== Rgl3 Ral guanine nucleotide dissociation stimulator-like 3 in Mus musculus [Q3UYI5] ==

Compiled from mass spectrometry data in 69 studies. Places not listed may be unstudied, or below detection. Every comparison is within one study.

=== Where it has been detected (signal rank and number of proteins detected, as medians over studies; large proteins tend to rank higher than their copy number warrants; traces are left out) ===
pancreatic cancer organoids [rank 1500 of 5100 (1 study)]
muscle stem cells [rank 2600 of 6900 (1 study)]
LM3 cells [rank 2800 of 5800 (1 study)]
pancreatic islets [rank 3600 of 8500 (2 studies, 2900 to 4200)]
primary myoblasts [rank 3100 of 6000 (1 study)]
glomeruli [rank 4000 of 9700 (1 study)]
cancer-associated fibroblasts [rank 3100 of 5500 (1 study)]
podocytes [rank 3700 of 7400 (1 study)]
retina [rank 3700 of 7300 (1 study)]
kidney [rank 3700 of 7100 (8 studies, middle half 3400 to 4200)]
liver [rank 3500 of 6400 (22 studies, middle half 3000 to 4100)]
small cell lung cancer cells [rank 3400 of 5700 (1 study)]
B16 cells [rank 3500 of 5600 (1 study)]
MH22a cells [rank 3700 of 6300 (1 study)]
lung fibroblasts [rank 3900 of 7100 (1 study)]
glomerulus [rank 4000 of 7400 (2 studies, 3800 to 4300)]
cerebellum [rank 3900 of 6500 (4 studies, 3500 to 4400)]
mIMCD3 cells [rank 3700 of 5400 (1 study)]
kidney tubules [rank 3800 of 5600 (1 study)]
embryonic fibroblasts [rank 4500 of 7700 (3 studies, 1900 to 5200)]
brain [rank 5300 of 11000 (1 study)]
hepatocytes [rank 4500 of 7600 (3 studies, 1800 to 5000)]
CD8+ T cells [rank 4500 of 7700 (1 study)]
B16-F10 cells [rank 4700 of 7400 (1 study)]
kidney glomerulus [rank 5700 of 8800 (1 study)]

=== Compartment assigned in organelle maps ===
cytoplasm [liver]

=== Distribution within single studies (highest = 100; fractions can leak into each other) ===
kidney 100, liver 81, brain 52

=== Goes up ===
mouse kidney medullary (KM) cells; ethanol vs untreated, in wild-type cells: quantified only in WT EtOH (n=3)
liver of C57BL/6J mice; 4 weeks vs 1 week of age: 4.7× (n=10)
pancreas of mice; cerulein-induced acute pancreatitis vs sham: 1.5× (n=6)

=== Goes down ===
EpCAM+ colonic epithelial cells sorted from distal colon of C57BL/6 mice; wild-type C. rodentium-attached cells (6 dpi) vs uninfected: 2.3× (n=3)
EpCAM+ colonic epithelial cells sorted from distal colon of C57BL/6 mice; CRM12 C. rodentium-attached cells (6 dpi) vs uninfected: 2.1× (n=3)
intestinal epithelial cells isolated from the colon of mice; wild-type Citrobacter rodentium infection vs uninfected: 1.4× (n=2)
cultured primary mouse mast cells; IL-4 and IL-33 vs untreated: 2× (n=4)
right ventricle of mice; Pkp2 conditional knockout vs control: 1.3× (n=5)

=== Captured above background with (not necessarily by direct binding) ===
streptavidin pull-downs of biotinylated proteins from cortex of adult mice with astrocyte-specific AAV expression; astrocyte TurboID pull-down vs tdTomato control pull-down, both LPS-injected: quantified only in TurboID LPS (n=3)

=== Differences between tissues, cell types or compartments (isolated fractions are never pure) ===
Mus musculus; kidney vs brain: 1.9× higher (n=2)
Mus musculus nuclear extract; kidney vs liver, ZT7: 1.6× higher (n=3)
Mus musculus; liver vs brain: 1.5× higher (n=2)

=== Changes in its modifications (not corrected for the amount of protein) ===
S506 phosphorylation (Q3UYI5): mouse 3T3-L1 adipocytes differentiated in culture; dexamethasone vs untreated, both insulin-stimulated: 3.3× lower (n=4)
S506 phosphorylation (Q3UYI5): mouse embryonic stem cells (E14TG2a) differentiated towards epiblast-like cells; 72 h of epiblast-like cell induction vs untreated: quantified only in 72 h (n=4)
S506 and/or S509 phosphorylation (Q3UYI5): mouse 3T3-L1 adipocytes differentiated in culture; LY2090314 (100 nM, 20 min) vs DMSO: 2× lower (n=4)
S509 phosphorylation (Q3UYI5): mouse NMuMG mammary epithelial cells stably expressing the indicated construct; Fgfr2 lacking exon 18 fused to Bicc1 vs full-length Fgfr2 fused to Bicc1: 1.8× lower (n=3)
S568 phosphorylation (Q3UYI5): ULK1/ULK2 double knockout mouse embryonic fibroblasts; HBSS starvation (1 h) vs fed DMEM, in ULK1-re-expressing cells: 2× higher (n=5)
S568 phosphorylation (Q3UYI5): quiescent primary lung fibroblasts from mice, grown to confluence in culture; 32 °C vs 37 °C, both in 350 mOsm/l medium: 1.5× higher (n=2)
S568 and/or S572 phosphorylation (Q3UYI5): mouse 3T3-L1 adipocytes differentiated in culture; dexamethasone vs untreated, both insulin-stimulated: 4.5× lower (n=4)
S568 and/or S572 phosphorylation (Q3UYI5): mouse 3T3-L1 adipocytes differentiated in culture; dexamethasone vs untreated, both unstimulated: 5.3× lower (n=4)
S572 phosphorylation (Q3UYI5): quiescent primary lung fibroblasts from mice, grown to confluence in culture; 32 °C vs 37 °C, both in 350 mOsm/l medium: 1.5× higher (n=2)
S577 phosphorylation (Q3UYI5): mouse 3T3-L1 adipocytes differentiated in culture; insulin (100 nM, 10 min) vs no insulin, in dexamethasone-treated cells: quantified only in dex insulin (n=4)
S577 phosphorylation (Q3UYI5): mouse 3T3-L1 adipocytes differentiated in culture; insulin (100 nM, 10 min) vs no insulin, in MPQ-treated cells: quantified only in MPQ insulin (n=4)
S577 phosphorylation (Q3UYI5): mouse 3T3-L1 adipocytes differentiated in culture; chronic insulin vs untreated, both insulin-stimulated: 5.2× lower (n=4)
S577 phosphorylation (Q3UYI5): mouse 3T3-L1 adipocytes differentiated in culture; TNF vs untreated, both insulin-stimulated: 2.4× lower (n=4)
S577 phosphorylation (Q3UYI5): mouse 3T3-L1 adipocytes differentiated in culture; antimycin A vs untreated, both insulin-stimulated: 2.2× lower (n=4)
S707 phosphorylation (Q3UYI5): hippocampus of adult male C57BL/6N mice; pilocarpine-induced status epilepticus vs mock treatment, both 4 h after, diazepam given to both: 1.5× higher (n=4)